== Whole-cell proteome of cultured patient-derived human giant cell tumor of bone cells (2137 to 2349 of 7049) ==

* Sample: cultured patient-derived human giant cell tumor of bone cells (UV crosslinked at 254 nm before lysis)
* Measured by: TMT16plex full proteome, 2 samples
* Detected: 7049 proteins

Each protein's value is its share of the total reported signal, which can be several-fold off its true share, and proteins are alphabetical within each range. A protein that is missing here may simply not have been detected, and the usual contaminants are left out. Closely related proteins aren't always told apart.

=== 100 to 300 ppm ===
Gene,Protein id
ACAT2,Q9BWD1
AIP,O00170
AKAP8L,Q9ULX6
ALDH1L2,Q3SY69
ANKLE2,Q86XL3
ANKZF1,Q9H8Y5
ANP32E,Q9BTT0
ARHGAP12,Q1RLN5
ARHGAP35,Q9NRY4
ARIH1,Q9Y4X5
ASAP2,O43150
ASCC1,Q8N9N2
ASF1A,Q9Y294
ASNA1,A0A087WXS7
ATAD2,Q6PL18
ATG7,O95352
ATP6AP1,A0A0C4DGX8
AUP1,Q9Y679
BAIAP2,I3L4C2
BCAR1,P56945
BCL9L,A0A087WZX0
BLM,H0YNU5
BMS1,Q14692
BPNT2,Q9NX62
CAP2,E9PDI2
CARS2,Q9HA77
CASP8,A0A0A0MS31
CBFB,Q13951
CC2D1A,Q6P1N0
CCNB1,E9PC90
CDH11,P55287
CDK16,A0A087WZU2
CHD3,Q12873
CHP1,Q99653
CHTOP,Q9Y3Y2
CIAPIN1,Q6FI81
CLPB,Q9H078
CLPP,Q16740
COG1,Q8WTW3
COL6A1,P12109
COL7A1,Q02388
COPS5,Q92905
CORO1A,P31146
COX5B,P10606
CRYZ,Q08257
CTTNBP2NL,Q9P2B4
DAB2,P98082
DCK,D6RFG8
DCUN1D1,Q96GG9
DDAH1,O94760
DDX41,J3KNN5
DDX52,Q9Y2R4
DNAAF10,Q96MX6
DUS3L,Q96G46
EDC3,Q96F86
EIF2B3,Q9NR50
EMC7,Q9NPA0
ENPP1,P22413
ENSA,A6NMQ3
ERLEC1,Q96DZ1
EXOSC8,Q96B26
FAM111B,Q6SJ93
FAM21A,F8W7U3
FAM91A1,E7ER68
FASTKD2,Q9NYY8
FKBP5,Q13451
FNDC3A,Q9Y2H6
FTL,P02792
FTO,Q9C0B1
GCLM,P48507
GLRX3,O76003
GOLGA1,Q92805
GOLM1,Q8NBJ4
GOLPH3,Q9H4A6
GPC6,Q9Y625
GRWD1,Q9BQ67
GTF2E2,P29084
GYG1,P46976
H1-0,P07305
HARS2,P49590
HDGFL2,Q7Z4V5
HMOX2,A0A087WT44
HNMT,P50135
ICE2,H0YNU9
KIAA1143,Q96AT1
KIF2C,Q99661
KIN,O60870
KYAT3,Q6YP21
LAS1L,Q9Y4W2
LIN7C,Q9NUP9
LYRM4,Q9HD34
MAGEC1,O60732
MAIP1,Q8WWC4
MAP3K4,F5H538
MAPK3,P27361
MED1,Q15648
MEPCE,Q7L2J0
METTL3,Q86U44
MICAL2,O94851
MRPL38,Q96DV4
MRPL49,Q13405
MRPS15,P82914
MRPS34,C9JJ19
MVD,P53602
MXRA8,Q9BRK3
NAPA,P54920
NCAPD3,P42695
NCAPG2,Q86XI2
NCEH1,A0A0A0MTJ9
NDUFS4,O43181
NDUFS7,F5GXJ1
NEDD4,P46934
NOC4L,Q9BVI4
NUP37,Q8NFH4
NUSAP1,Q9BXS6
OAS3,Q9Y6K5
OCRL,Q01968
ORC3,Q9UBD5
OSBPL9,Q96SU4
PAK1,Q13153
PAM16,A0A0A6YYL4
PAPOLA,P51003
PATL1,Q86TB9
PCF11,O94913
PCID2,Q5JVF3
PCMT1,A0A0A0MRJ6
PDHX,O00330
PFDN1,O60925
PHF3,Q92576
PIN1,Q13526
PLCB4,Q15147
POGLUT2,Q6UW63
POLD3,Q15054
POLR3A,O14802
PPA2,A0A0C4DGB9
PPM1B,O75688
PRCC,Q92733
PRKRA,O75569
PRORP,O15091
PSMA5,P28066
PTGES2,Q9H7Z7
PTPRF,P10586
PVR,A0A0A0MSA9
QSOX2,Q6ZRP7
RAB11FIP5,Q9BXF6
RAB31,Q13636
RAMAC,Q9BTL3
RARS2,Q5T160
RBM19,Q9Y4C8
RELCH,Q9P260
RHEB,Q15382
RIOK1,Q9BRS2
RMND1,Q9NWS8
RPF1,Q9H9Y2
RPL35,P42766
RPL37,P61927
RPRD1A,Q96P16
RPS21,P63220
RPS26,P62854
SCIN,Q9Y6U3
SCYL2,A0A0U1RQQ9
SDC1,P18827
SDF4,Q9BRK5
SEL1L,Q9UBV2
SETDB1,E9PRF4
SH3BGRL3,A0A087WV23
SH3PXD2A,H0Y507
SHCBP1,Q8NEM2
SNRPB2,P08579
SNRPF,P62306
SNX12,A0A087X0R6
SNX27,Q96L92
SOD2,A0A0C4DFU2
SRGAP1,Q7Z6B7
SRGAP2,O75044
SRSF10,O75494
STX4,Q12846
STXBP3,O00186
SUGP1,Q8IWZ8
SUMO1,B8ZZN6
TACC3,Q9Y6A5
TBC1D17,Q9HA65
TEX264,Q9Y6I9
TGM2,P21980
THAP12,O43422
TIMM21,Q9BVV7
TMED9,Q9BVK6
TMTC3,Q6ZXV5
TNRC6B,Q9UPQ9
TRAPPC12,Q8WVT3
TRIOBP,Q9H2D6
TRIP13,Q15645
TRIP6,Q15654
TRMT1L,Q7Z2T5
TUBB4B,P68371
TUBG1,P23258
TXLNG,Q9NUQ3
UBA3,Q8TBC4
UBA5,Q9GZZ9
UBE2Q1,Q7Z7E8
UBE2Z,Q9H832
UFC1,Q9Y3C8
USP4,Q13107
UTP18,Q9Y5J1
VIPAS39,G3V4K3
VPS11,A0A087WXL6
VWA8,A3KMH1
WBP2,A6NG10
WDR4,P57081
WDR82,Q6UXN9
XPO4,F2Z2X4
YKT6,O15498
ZFYVE16,Q7Z3T8